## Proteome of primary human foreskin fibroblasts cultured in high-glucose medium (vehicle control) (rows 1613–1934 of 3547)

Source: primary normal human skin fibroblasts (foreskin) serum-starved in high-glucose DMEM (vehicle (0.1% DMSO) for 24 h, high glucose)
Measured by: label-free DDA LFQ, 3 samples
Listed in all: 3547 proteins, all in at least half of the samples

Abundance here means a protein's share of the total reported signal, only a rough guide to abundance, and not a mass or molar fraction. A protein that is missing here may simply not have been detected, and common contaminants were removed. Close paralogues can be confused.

symbol	protein id	amount (ppm)	found in
RCN2	Q14257	58	3/3
PSMB8	P28062	58	3/3
MYH14	Q7Z406	58	2/3
RAB3GAP1	Q15042	58	3/3
MTREX	P42285	57	3/3
OSBP	P22059	57	3/3
NUDCD1	Q96RS6	57	3/3
CDC42BPB	Q9Y5S2	57	3/3
MXRA8	Q9BRK3	57	3/3
PHLDB1	Q86UU1	57	3/3
IFIT5	Q13325	57	3/3
RPS4Y1	P22090	57	3/3
GALK1	P51570	57	3/3
GOLT1B	Q9Y3E0	57	3/3
NAA50	Q9GZZ1	57	3/3
TCEA1	P23193	57	3/3
ARPC5L	Q9BPX5	57	3/3
TMEM214	Q6NUQ4	56	3/3
TOMM34	Q15785	56	3/3
SNRPG/SNRPGP15	P62308	56	3/3
TNFAIP8	O95379	56	3/3
STX7	O15400	56	3/3
CSRP2	Q16527	56	3/3
JAK1	P23458	56	3/3
ISG15	P05161	56	3/3
TOMM40	O96008	56	3/3
SLC25A12	O75746	55	3/3
RRAS2	P62070	55	3/3
CASP3	P42574	55	3/3
FSTL1	Q12841	55	3/3
NDUFA5	Q16718	55	3/3
BPNT1	O95861	55	3/3
NAA10/NAA11	P41227	55	3/3
SPCS1	Q9Y6A9	55	3/3
TMX2	Q9Y320	55	3/3
SNX12	Q9UMY4	55	3/3
PTPN23	Q9H3S7	55	3/3
CD47	Q08722	55	3/3
MOB1A	Q9H8S9	55	3/3
RBPMS	Q93062	55	3/3
ARF5	P84085	55	3/3
TSNAX	Q99598	55	3/3
MYBBP1A	Q9BQG0	54	3/3
SLC44A2	Q8IWA5	54	3/3
PRNP	P04156	54	3/3
SLIT3	O75094	54	3/3
CUL3	Q13618	54	3/3
DNPEP	Q9ULA0	54	3/3
ZC3HAV1	Q7Z2W4	54	3/3
ABCF2	Q9UG63	54	3/3
RASA1	P20936	54	3/3
UQCRFS1/UQCRFS1P1	P47985	54	3/3
RAB23	Q9ULC3	54	3/3
TAPBP	O15533	54	3/3
METAP2	P50579	54	3/3
CDK5RAP3	Q96JB5	54	3/3
YTHDF3	Q7Z739	54	3/3
YBX3	P16989	54	3/3
LSM3	P62310	54	3/3
GOLPH3	Q9H4A6	54	3/3
NRBP1	Q9UHY1	54	3/3
MAVS	Q7Z434	54	3/3
CYB5R2	Q6BCY4	53	3/3
VAPB	O95292	53	3/3
TCERG1	O14776	53	3/3
P3H4	Q92791	53	3/3
SORBS3	O60504	53	3/3
NAE1	Q13564	53	3/3
CTBP1	Q13363	53	3/3
PFDN6	O15212	53	3/3
EPS8	Q12929	53	3/3
EDF1	O60869	53	3/3
PELP1	Q8IZL8	53	3/3
CLPTM1	O96005	53	3/3
QKI	Q96PU8	53	3/3
SPAG9	O60271	53	3/3
VCAN	P13611	53	3/3
STXBP1	P61764	53	3/3
LEMD2	Q8NC56	53	3/3
IDH3B	O43837	53	3/3
RAP2B	P61225	53	3/3
CUL5	Q93034	53	3/3
MOXD1	Q6UVY6	53	3/3
NUP98	P52948	53	3/3
HPCAL1	P37235	53	3/3
HMGN2	P05204	53	3/3
NUP85	Q9BW27	53	3/3
LANCL1	O43813	53	3/3
SKIC8	Q9GZS3	53	3/3
ASAH1	Q13510	52	3/3
ACADM	P11310	52	3/3
FAM98B	Q52LJ0	52	3/3
NIBAN1	Q9BZQ8	52	3/3
TNPO2	O14787	52	3/3
RPL36AL/RPL36A	Q969Q0	52	3/3
CLINT1	Q14677	52	3/3
NPC2	P61916	52	3/3
STX12	Q86Y82	52	3/3
MYO9B	Q13459	52	3/3
SNRNP40	Q96DI7	52	3/3
RUFY1	Q96T51	52	3/3
HMGB3	O15347	52	3/3
TP53I3	Q53FA7	52	3/3
SKIC3	Q6PGP7	52	3/3
GNAI3	P08754	52	3/3
SH3GLB1	Q9Y371	52	3/3
ARHGEF2	Q92974	52	3/3
ACOX3	O15254	51	3/3
DNAJB1	P25685	51	3/3
SCAMP3	O14828	51	3/3
POLR2B	P30876	51	3/3
ANKRD13A	Q8IZ07	51	3/3
PIGS	Q96S52	51	3/3
AGK	Q53H12	51	3/3
PTPN1	P18031	51	3/3
RAB32	Q13637	51	3/3
OSTF1	Q92882	51	3/3
PAIP1	Q9H074	51	3/3
PRKAA1	Q13131	51	3/3
ATP6V1G1	O75348	51	3/3
FIS1	Q9Y3D6	51	3/3
COX7C	P15954	51	3/3
POFUT1	Q9H488	50	3/3
PSMG1	O95456	50	3/3
CHORDC1	Q9UHD1	50	3/3
DHCR7	Q9UBM7	50	3/3
ACOX1	Q15067	50	3/3
QSOX1	O00391	50	3/3
NDUFB9	Q9Y6M9	50	3/3
CPOX	P36551	50	3/3
HDGFL2	Q7Z4V5	49	3/3
KPNA3	O00505	49	3/3
MEAK7	Q6P9B6	49	3/3
WDFY1	Q8IWB7	49	3/3
TUBG1/TUBG2	P23258	49	3/3
BOLA2	Q9H3K6	49	3/3
RELA	Q04206	49	3/3
GSPT2	Q8IYD1	49	3/3
SCYL1	Q96KG9	49	3/3
AKR1C3	P42330	49	3/3
PRPF40A	O75400	49	3/3
UMPS	P11172	49	3/3
SMS	P52788	49	3/3
ENO2	P09104	49	3/3
PFDN2	Q9UHV9	49	3/3
CYBRD1	Q53TN4	48	3/3
PRKCA	P17252	48	3/3
FDFT1	P37268	48	3/3
DENR	O43583	48	3/3
TCIRG1	Q13488	48	3/3
TRMT112	Q9UI30	48	3/3
ATG7	O95352	48	3/3
ARFIP1	P53367	48	3/3
MPDU1	O75352	48	3/3
TDRD7	Q8NHU6	48	3/3
RDH11	Q8TC12	48	3/3
RBM4/RBM4B	Q9BWF3	48	3/3
LGMN	Q99538	48	3/3
JPT1	Q9UK76	48	3/3
SNX18	Q96RF0	48	3/3
PCNP	Q8WW12	48	3/3
ACP1	P24666	47	3/3
SYNE3	Q6ZMZ3	47	3/3
DDX42	Q86XP3	47	3/3
BRIX1	Q8TDN6	47	3/3
CRKL	P46109	47	3/3
GLRX	P35754	47	3/3
CARM1	Q86X55	47	3/3
FAM98A	Q8NCA5	47	3/3
ITGB5	P18084	47	3/3
PMPCB	O75439	47	3/3
CPD	O75976	47	3/3
PNN	Q9H307	47	3/3
PRRC1	Q96M27	47	3/3
EPN1	Q9Y6I3	47	3/3
WASHC4	Q2M389	47	3/3
TSG101	Q99816	47	3/3
ACSL1	P33121	47	3/3
GAA	P10253	47	3/3
LRRC40	Q9H9A6	46	3/3
GRB2	P62993	46	3/3
PLPBP	O94903	46	3/3
ATXN2L	Q8WWM7	46	3/3
GOPC	Q9HD26	46	3/3
SEPTIN10	Q9P0V9	46	3/3
ATP5ME	P56385	46	3/3
DCTN4	Q9UJW0	46	3/3
UQCR10	Q9UDW1	46	3/3
SORD	Q00796	46	3/3
RAB13	P51153	46	3/3
ADGRE5	P48960	46	3/3
OSBPL8	Q9BZF1	46	3/3
PNPLA6	Q8IY17	46	3/3
CCAR1	Q8IX12	46	3/3
DHX29	Q7Z478	46	3/3
HBS1L	Q9Y450	46	3/3
PRCP	P42785	46	3/3
PBDC1	Q9BVG4	45	3/3
ATOX1	O00244	45	3/3
GLIPR2	Q9H4G4	45	3/3
PABPN1	Q86U42	45	3/3
EXOC3	O60645	45	3/3
PAWR	Q96IZ0	45	3/3
MAN2B1	O00754	45	3/3
FKBP7	Q9Y680	45	3/3
RETSAT	Q6NUM9	45	3/3
CERCAM	Q5T4B2	45	3/3
MAGED2	Q9UNF1	45	3/3
FNTA	P49354	45	3/3
SART1	O43290	45	3/3
TAP1	Q03518	45	3/3
NUP54	Q7Z3B4	45	3/3
PITPNA	Q00169	45	3/3
NENF	Q9UMX5	45	3/3
EXOC4	Q96A65	45	3/3
EPHA2	P29317	45	3/3
IGF2	P01344	45	3/3
CRIP2	P52943	45	3/3
KIF23	Q02241	45	3/3
EEF1E1	O43324	44	3/3
COMMD9	Q9P000	44	3/3
SRSF5	Q13243	44	3/3
LYPLA1	O75608	44	3/3
FTO	Q9C0B1	44	3/3
TRIP13	Q15645	44	3/3
ENPP1	P22413	44	3/3
EIF1AY	O14602	44	3/3
SPTLC2	O15270	44	3/3
SGCD	Q92629	44	3/3
CYRIB	Q9NUQ9	44	3/3
KPNA2	P52292	44	3/3
RBM8A	Q9Y5S9	44	3/3
SMARCA2	P51531	44	3/3
PRPSAP1	Q14558	44	3/3
HSPBP1	Q9NZL4	44	3/3
SMC4	Q9NTJ3	44	3/3
SNX5	Q9Y5X3	44	3/3
ACOT1/ACOT2	Q86TX2	44	3/3
MCU	Q8NE86	44	3/3
RRP12	Q5JTH9	44	3/3
AGPS	O00116	43	3/3
SRSF11	Q05519	43	3/3
GNA13	Q14344	43	3/3
NCSTN	Q92542	43	3/3
EPS15L1	Q9UBC2	43	3/3
TCEAL3/TCEAL5/TCEAL6	Q969E4	43	3/3
CERS2	Q96G23	43	3/3
LSM2	Q9Y333	43	3/3
CHMP4B	Q9H444	43	3/3
SRRM1	Q8IYB3	43	3/3
ARHGAP17	Q68EM7	43	3/3
FLOT2	Q14254	43	3/3
RALA	P11233	43	3/3
ERBIN	Q96RT1	43	3/3
NDUFS5	O43920	42	3/3
GIPC1	O14908	42	3/3
CDK6	Q00534	42	3/3
RPRD1B	Q9NQG5	42	3/3
EXOC2	Q96KP1	42	3/3
PDGFRA	P16234	42	3/3
INA	Q16352	42	3/3
MRPL12	P52815	42	3/3
PSMD10	O75832	42	3/3
EIF2B2	P49770	42	3/3
SEC24B	O95487	42	3/3
PEX11B	O96011	42	3/3
DDX21	Q9NR30	42	3/3
CSNK2A2	P19784	42	3/3
PPM1G	O15355	42	3/3
PIN1	Q13526	42	3/3
H1-0	P07305	41	3/3
RAB5B	P61020	41	3/3
NDUFA13	Q9P0J0	41	3/3
EPS15	P42566	41	3/3
NUP107	P57740	41	3/3
CUL1	Q13616	41	3/3
GNL1	P36915	41	3/3
VPS35L	Q7Z3J2	41	3/3
LNPK	Q9C0E8	41	3/3
DOCK6	Q96HP0	41	3/3
NSDHL	Q15738	41	3/3
RANBP3	Q9H6Z4	41	3/3
PFDN1	O60925	41	3/3
IGF2BP3	O00425	41	3/3
SKIC2	Q15477	41	3/3
PPP1CC	P36873	41	3/3
POFUT2	Q9Y2G5	41	3/3
ANKFY1	Q9P2R3	41	3/3
NDUFS8	O00217	41	3/3
ADRM1	Q16186	41	3/3
UFC1	Q9Y3C8	40	3/3
ATG3	Q9NT62	40	3/3
POLR2H	P52434	40	3/3
ECHDC1	Q9NTX5	40	3/3
CLASP1	Q7Z460	40	3/3
NCAPD2	Q15021	40	3/3
COPS8	Q99627	40	3/3
TUBGCP2	Q9BSJ2	40	3/3
RHEB	Q15382	40	3/3
PPP6R3	Q5H9R7	40	3/3
DCTD	P32321	40	3/3
NAGA	P17050	40	3/3
MAGT1	Q9H0U3	40	3/3
TIMM50	Q3ZCQ8	40	3/3
ANO10	Q9NW15	40	3/3
HSDL2	Q6YN16	40	3/3
SEPTIN8	Q92599	40	3/3
LSM4	Q9Y4Z0	40	3/3
USP39	Q53GS9	40	3/3
CSNK1A1/CSNK1A1L	P48729	39	3/3
OGT	O15294	39	3/3
PPP6C	O00743	39	3/3
SEC16A	O15027	39	3/3
TMEM167A	Q8TBQ9	39	2/3
GNPDA2	Q8TDQ7	39	3/3
PRRC2C	Q9Y520	39	3/3
TMED4	Q7Z7H5	39	3/3
U2SURP	O15042	39	3/3
UBA5	Q9GZZ9	39	3/3
VPS28	Q9UK41	39	3/3
PRKAG1	P54619	39	3/3
RPA3	P35244	39	3/3